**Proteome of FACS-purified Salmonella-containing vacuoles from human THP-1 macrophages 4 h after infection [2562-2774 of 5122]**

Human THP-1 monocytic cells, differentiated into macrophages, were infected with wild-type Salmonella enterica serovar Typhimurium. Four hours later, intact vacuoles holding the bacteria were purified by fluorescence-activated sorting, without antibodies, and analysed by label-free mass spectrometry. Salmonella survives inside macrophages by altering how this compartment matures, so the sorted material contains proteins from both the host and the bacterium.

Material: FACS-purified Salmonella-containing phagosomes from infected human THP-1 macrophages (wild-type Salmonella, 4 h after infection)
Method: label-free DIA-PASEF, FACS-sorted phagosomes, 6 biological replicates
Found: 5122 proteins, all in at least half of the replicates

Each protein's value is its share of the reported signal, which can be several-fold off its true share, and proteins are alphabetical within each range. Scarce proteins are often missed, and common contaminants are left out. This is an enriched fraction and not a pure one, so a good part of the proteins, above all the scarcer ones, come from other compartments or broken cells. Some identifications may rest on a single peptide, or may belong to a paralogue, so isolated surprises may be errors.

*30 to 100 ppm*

| gene | protein name | organism |
| --- | --- | --- |
| AARS1 | Alanine--tRNA ligase, cytoplasmic | Homo sapiens |
| ABCC1 | Multidrug resistance-associated protein 1 | Homo sapiens |
| ABCF1 | ATP-binding cassette sub-family F member 1 | Homo sapiens |
| aceA | Isocitrate lyase | Salmonella enterica |
| add | Adenosine deaminase | Salmonella enterica |
| AGPAT3 | 1-acyl-sn-glycerol-3-phosphate acyltransferase gamma | Homo sapiens |
| AIG1 | Androgen-induced gene 1 protein | Homo sapiens |
| AKAP1 | A-kinase anchor protein 1, mitochondrial | Homo sapiens |
| alaS | Alanine--tRNA ligase | Salmonella enterica |
| ALG9 | Alpha-1,2-mannosyltransferase ALG9 | Homo sapiens |
| AMFR | E3 ubiquitin-protein ligase AMFR | Homo sapiens |
| ANXA1 | Annexin A1 | Homo sapiens |
| ANXA7 | Annexin A7 | Homo sapiens |
| AP1M1 | AP-1 complex subunit mu-1 | Homo sapiens |
| APRT | Adenine phosphoribosyltransferase | Homo sapiens |
| ARFRP1 | ADP-ribosylation factor-related protein 1 | Homo sapiens |
| ARMC1 | Armadillo repeat-containing protein 1 | Homo sapiens |
| aroB | 3-dehydroquinate synthase | Salmonella enterica |
| aspS | Aspartate--tRNA ligase | Salmonella enterica |
| ATAD3B | ATPase family AAA domain-containing protein 3B | Homo sapiens |
| ATF6B | Cyclic AMP-dependent transcription factor ATF-6 beta | Homo sapiens |
| ATL2 | Atlastin-2 | Homo sapiens |
| ATP2B1 | Plasma membrane calcium-transporting ATPase 1 | Homo sapiens |
| BCL2 | Apoptosis regulator Bcl-2 | Homo sapiens |
| BNIP3L | BCL2/adenovirus E1B 19 kDa protein-interacting protein 3-like | Homo sapiens |
| CAD | Multifunctional protein CAD | Homo sapiens |
| CAPG | Macrophage-capping protein | Homo sapiens |
| CCPG1 | Cell cycle progression protein 1 | Homo sapiens |
| CEP250 | Centrosome-associated protein CEP250 | Homo sapiens |
| CHD4 | Chromodomain-helicase-DNA-binding protein 4 | Homo sapiens |
| CHPF | Chondroitin sulfate synthase 2 | Homo sapiens |
| cib | Colicin Ib protein | Salmonella enterica |
| CKLF | Chemokine-like factor | Homo sapiens |
| CLDND1 | Claudin domain-containing protein 1 | Homo sapiens |
| CLN6 | Ceroid-lipofuscinosis neuronal protein 6 | Homo sapiens |
| clpP | ATP-dependent Clp protease proteolytic subunit | Salmonella enterica |
| CLYBL | Citramalyl-CoA lyase, mitochondrial | Homo sapiens |
| CMC2 | COX assembly mitochondrial protein 2 homolog | Homo sapiens |
| COPZ1 | Coatomer subunit zeta-1 | Homo sapiens |
| COQ10B | Coenzyme Q-binding protein COQ10 homolog B, mitochondrial | Homo sapiens |
| CPNE1 | Copine-1 | Homo sapiens |
| CRELD1 | Protein disulfide isomerase CRELD1 | Homo sapiens |
| CST3 | Cystatin-C | Homo sapiens |
| DAB2 | Disabled homolog 2 | Homo sapiens |
| DDX28 | Probable ATP-dependent RNA helicase DDX28 | Homo sapiens |
| DHDDS | Dehydrodolichyl diphosphate synthase complex subunit DHDDS | Homo sapiens |
| DHX15 | ATP-dependent RNA helicase DHX15 | Homo sapiens |
| DIP2B | Disco-interacting protein 2 homolog B | Homo sapiens |
| DRG1 | Developmentally-regulated GTP-binding protein 1 | Homo sapiens |
| EEPD1 | Endonuclease/exonuclease/phosphatase family domain-containing protein 1 | Homo sapiens |
| EIF3A | Eukaryotic translation initiation factor 3 subunit A | Homo sapiens |
| ELANE | Neutrophil elastase | Homo sapiens |
| ENTPD4 | Ectonucleoside triphosphate diphosphohydrolase 4 | Homo sapiens |
| EPN1 | Epsin-1 | Homo sapiens |
| ERO1B | ERO1-like protein beta | Homo sapiens |
| EWSR1 | RNA-binding protein EWS | Homo sapiens |
| EXOC2 | Exocyst complex component 2 | Homo sapiens |
| fabA | 3-hydroxydecanoyl-[acyl-carrier-protein] dehydratase | Salmonella enterica |
| fabF | 3-oxoacyl-[acyl-carrier-protein] synthase 2 | Salmonella enterica |
| FAM241A | Uncharacterized protein FAM241A | Homo sapiens |
| FKBP9 | Peptidyl-prolyl cis-trans isomerase FKBP9 | Homo sapiens |
| fnr | Fumarate and nitrate reduction regulatory protein | Salmonella enterica |
| FRG1 | Protein FRG1 | Homo sapiens |
| FUCA1 | Tissue alpha-L-fucosidase | Homo sapiens |
| fumA | Fumarate hydratase class I | Salmonella enterica |
| G3BP1 | Ras GTPase-activating protein-binding protein 1 | Homo sapiens |
| G6PC3 | Glucose-6-phosphatase 3 | Homo sapiens |
| gabD | NADP-dependent succinate-semialdehyde dehydrogenase I | Salmonella enterica |
| GCN1 | Stalled ribosome sensor GCN1 | Homo sapiens |
| gcvP | Glycine dehydrogenase (decarboxylating) | Salmonella enterica |
| glgA | Glycogen synthase | Salmonella enterica |
| gltI | ABC transporter periplasmic binding protein (Glutamate/aspartate?) | Salmonella enterica |
| GOLM1 | Golgi membrane protein 1 | Homo sapiens |
| GRB2 | Growth factor receptor-bound protein 2 | Homo sapiens |
| GSTO1 | Glutathione S-transferase omega-1 | Homo sapiens |
| GTF2I | General transcription factor II-I | Homo sapiens |
| GTPBP4 | GTP-binding protein 4 | Homo sapiens |
| GTPBP6 | Putative GTP-binding protein 6 | Homo sapiens |
| guaC | GMP reductase | Salmonella enterica |
| GUK1 | Guanylate kinase | Homo sapiens |
| HAL | Histidine ammonia-lyase | Homo sapiens |
| HAVCR2 | Hepatitis A virus cellular receptor 2 | Homo sapiens |
| hemL | Glutamate-1-semialdehyde 2,1-aminomutase | Salmonella enterica |
| hisH | Imidazole glycerol phosphate synthase subunit HisH | Salmonella enterica |
| HLA-F | HLA class I histocompatibility antigen, alpha chain F | Homo sapiens |
| HNRNPL | Heterogeneous nuclear ribonucleoprotein L | Homo sapiens |
| HP1BP3 | Heterochromatin protein 1-binding protein 3 | Homo sapiens |
| HPDL | 4-hydroxyphenylpyruvate dioxygenase-like protein | Homo sapiens |
| HPS6 | BLOC-2 complex member HPS6 | Homo sapiens |
| ILF2 | Interleukin enhancer-binding factor 2 | Homo sapiens |
| infA | Translation initiation factor IF-1 | Salmonella enterica |
| INSR | Insulin receptor | Homo sapiens |
| IPO4 | Importin-4 | Homo sapiens |
| ITFG1 | T-cell immunomodulatory protein | Homo sapiens |
| JCHAIN | Immunoglobulin J chain | Homo sapiens |
| kbl | 2-amino-3-ketobutyrate coenzyme A ligase | Salmonella enterica |
| KHSRP | Far upstream element-binding protein 2 | Homo sapiens |
| KPNA3 | Importin subunit alpha-4 | Homo sapiens |
| LRRC8D | Volume-regulated anion channel subunit LRRC8D | Homo sapiens |
| LUC7L | Putative RNA-binding protein Luc7-like 1 | Homo sapiens |
| MACF1 | Microtubule-actin cross-linking factor 1, isoforms 1/2/3/4/5 | Homo sapiens |
| maeB | NADP-dependent malate dehydrogenase (Decarboxylating) | Salmonella enterica |
| MAN1A1 | Mannosyl-oligosaccharide 1,2-alpha-mannosidase IA | Homo sapiens |
| MANEA | Glycoprotein endo-alpha-1,2-mannosidase | Homo sapiens |
| MAP1LC3B2/MAP1LC3B | Microtubule-associated protein 1 light chain 3 beta 2 | Homo sapiens |
| MARCHF6 | E3 ubiquitin-protein ligase MARCHF6 | Homo sapiens |
| MARCKSL1 | MARCKS-related protein | Homo sapiens |
| MBLAC2 | Acyl-coenzyme A thioesterase MBLAC2 | Homo sapiens |
| mdoG | Glucans biosynthesis protein G | Salmonella enterica |
| MGME1 | Mitochondrial genome maintenance exonuclease 1 | Homo sapiens |
| modA | Molybdate ABC transporter substrate-binding protein | Salmonella enterica |
| mscL | Large-conductance mechanosensitive channel | Salmonella enterica |
| MTHFD1 | C-1-tetrahydrofolate synthase, cytoplasmic | Homo sapiens |
| MYO19 | Unconventional myosin-XIX | Homo sapiens |
| NDUFAF5 | Arginine-hydroxylase NDUFAF5, mitochondrial | Homo sapiens |
| NDUFAF6 | NADH dehydrogenase (ubiquinone) complex I, assembly factor 6 | Homo sapiens |
| NEFM | Neurofilament medium polypeptide | Homo sapiens |
| NEMP1 | Nuclear envelope integral membrane protein 1 | Homo sapiens |
| NUP107 | Nuclear pore complex protein Nup107 | Homo sapiens |
| OASL | 2'-5'-oligoadenylate synthase-like protein | Homo sapiens |
| OGFOD3 | 2-oxoglutarate and iron-dependent oxygenase domain-containing protein 3 | Homo sapiens |
| OLA1 | Obg-like ATPase 1 | Homo sapiens |
| PAK2 | Serine/threonine-protein kinase PAK 2 | Homo sapiens |
| PDK1 | [Pyruvate dehydrogenase (acetyl-transferring)] kinase isozyme 1, mitochondrial | Homo sapiens |
| PDK2 | [Pyruvate dehydrogenase (acetyl-transferring)] kinase isozyme 2, mitochondrial | Homo sapiens |
| pdxB | Erythronate-4-phosphate dehydrogenase | Salmonella enterica |
| pepN | Aminopeptidase N | Salmonella enterica |
| PGAP4 | GPI-N-acetylgalactosamine transferase PGAP4 | Homo sapiens |
| pheT | Phenylalanine--tRNA ligase beta subunit | Salmonella enterica |
| PIGR | Polymeric immunoglobulin receptor | Homo sapiens |
| PIP4P1 | Type 1 phosphatidylinositol 4,5-bisphosphate 4-phosphatase | Homo sapiens |
| pipB2 | SPI-2 type III secretion system effector PipB2 | Salmonella enterica |
| PLD1 | Phospholipase D1 | Homo sapiens |
| pmgI | 2,3-bisphosphoglycerate-independent phosphoglycerate mutase | Salmonella enterica |
| PNPO | Pyridoxine-5'-phosphate oxidase | Homo sapiens |
| PPP1CB | Serine/threonine-protein phosphatase PP1-beta catalytic subunit | Homo sapiens |
| PRKAR1A | cAMP-dependent protein kinase type I-alpha regulatory subunit | Homo sapiens |
| PSENEN | Gamma-secretase subunit PEN-2 | Homo sapiens |
| PSMD11 | 26S proteasome non-ATPase regulatory subunit 11 | Homo sapiens |
| PVR | Poliovirus receptor | Homo sapiens |
| RAB43 | Ras-related protein Rab-43 | Homo sapiens |
| RABL3 | Rab-like protein 3 | Homo sapiens |
| RALY | RNA-binding protein Raly | Homo sapiens |
| RNF149 | E3 ubiquitin-protein ligase RNF149 | Homo sapiens |
| RNF170 | E3 ubiquitin-protein ligase RNF170 | Homo sapiens |
| RPIA | Ribose-5-phosphate isomerase | Homo sapiens |
| rpmC | Large ribosomal subunit protein uL29 | Salmonella enterica |
| RPUSD3 | Mitochondrial mRNA pseudouridine synthase RPUSD3 | Homo sapiens |
| RRP12 | RRP12-like protein | Homo sapiens |
| RUSF1 | RUS family member 1 | Homo sapiens |
| SARS1 | Serine--tRNA ligase, cytoplasmic | Homo sapiens |
| SCPEP1 | Retinoid-inducible serine carboxypeptidase | Homo sapiens |
| SEMA7A | Semaphorin-7A | Homo sapiens |
| SFXN5 | Sideroflexin-5 | Homo sapiens |
| SHC1 | SHC-transforming protein 1 | Homo sapiens |
| SIL1 | Nucleotide exchange factor SIL1 | Homo sapiens |
| sitB | Iron transport protein, ATP-binding component | Salmonella enterica |
| SL1344_1018 | CoA-binding protein | Salmonella enterica |
| SL1344_1477 | Hypothetical isomerase | Salmonella enterica |
| SL1344_1602 | Cytoplasmic protein | Salmonella enterica |
| SL1344_1761 | Phosphotransferase enzyme II, D component | Salmonella enterica |
| SL1344_2221 | Acyloxyacyl hydrolase | Salmonella enterica |
| SLC30A1 | Proton-coupled zinc antiporter SLC30A1 | Homo sapiens |
| SLC30A5 | Proton-coupled zinc antiporter SLC30A5 | Homo sapiens |
| SLC31A1 | High affinity copper uptake protein 1 | Homo sapiens |
| SLC35A1 | CMP-sialic acid transporter | Homo sapiens |
| SLC4A7 | Sodium bicarbonate cotransporter 3 | Homo sapiens |
| SLMAP | Sarcolemmal membrane-associated protein | Homo sapiens |
| SMC1A | Structural maintenance of chromosomes protein 1A | Homo sapiens |
| SMDT1 | Essential MCU regulator, mitochondrial | Homo sapiens |
| SMIM12 | Small integral membrane protein 12 | Homo sapiens |
| SMPD4 | Sphingomyelin phosphodiesterase 4 | Homo sapiens |
| sopE | Guanine nucleotide exchange factor | Salmonella enterica |
| SREBF2 | Sterol regulatory element-binding protein 2 | Homo sapiens |
| suhB | Inositol-1-monophosphatase | Salmonella enterica |
| surA | Chaperone SurA | Salmonella enterica |
| SYN1 | Synapsin-1 | Homo sapiens |
| TAOK3 | Serine/threonine-protein kinase TAO3 | Homo sapiens |
| thrA | Bifunctional aspartokinase/homoserine dehydrogenase | Salmonella enterica |
| thrC | Threonine synthase | Salmonella enterica |
| TIMM8A | Mitochondrial import inner membrane translocase subunit Tim8 A | Homo sapiens |
| TMEM135 | Transmembrane protein 135 | Homo sapiens |
| TMEM41A | Transmembrane protein 41A | Homo sapiens |
| TMX4 | Thioredoxin-related transmembrane protein 4 | Homo sapiens |
| TNPO1 | Transportin-1 | Homo sapiens |
| TPST2 | Protein-tyrosine sulfotransferase 2 | Homo sapiens |
| TRIM25 | E3 ubiquitin/ISG15 ligase TRIM25 | Homo sapiens |
| TRMT2B | tRNA (uracil-5-)-methyltransferase homolog B | Homo sapiens |
| TRMU | Mitochondrial tRNA-specific 2-thiouridylase 1 | Homo sapiens |
| TSG101 | Tumor susceptibility gene 101 protein | Homo sapiens |
| tsx | Nucleoside-specific channel-forming protein Tsx | Salmonella enterica |
| UBE2M | NEDD8-conjugating enzyme Ubc12 | Homo sapiens |
| udp | Uridine phosphorylase | Salmonella enterica |
| UFD1 | Ubiquitin recognition factor in ER-associated degradation protein 1 | Homo sapiens |
| UFM1 | Ubiquitin-fold modifier 1 | Homo sapiens |
| UGCG | Ceramide glucosyltransferase | Homo sapiens |
| UGGT2 | UDP-glucose:glycoprotein glucosyltransferase 2 | Homo sapiens |
| USE1 | Vesicle transport protein USE1 | Homo sapiens |
| VMA22 | Vacuolar ATPase assembly protein VMA22 | Homo sapiens |
| WASHC2C | WASH complex subunit 2C | Homo sapiens |
| WDR26 | WD repeat-containing protein 26 | Homo sapiens |
| XPNPEP1 | Xaa-Pro aminopeptidase 1 | Homo sapiens |
| XXYLT1 | Xyloside xylosyltransferase 1 | Homo sapiens |
| ybgI | Nif3-like dinuclear metal center hexameric protein | Salmonella enterica |
| ydcR | Hypothetical regulatory protein | Salmonella enterica |
| ydgH | DUF1471 domain-containing protein | Salmonella enterica |
| yeaG | PrkA AAA domain-containing protein | Salmonella enterica |
| yfiH | Purine nucleoside phosphorylase | Salmonella enterica |
| yibN | Hypothetical secreted protein | Salmonella enterica |
| yieF | NAD(P)H-dependent oxidoreductase | Salmonella enterica |
| yjbR | MmcQ/YjbR family DNA-binding protein | Salmonella enterica |
| YKT6 | Synaptobrevin homolog YKT6 | Homo sapiens |
| yqjG | Glutathione S-transferase family protein | Salmonella enterica |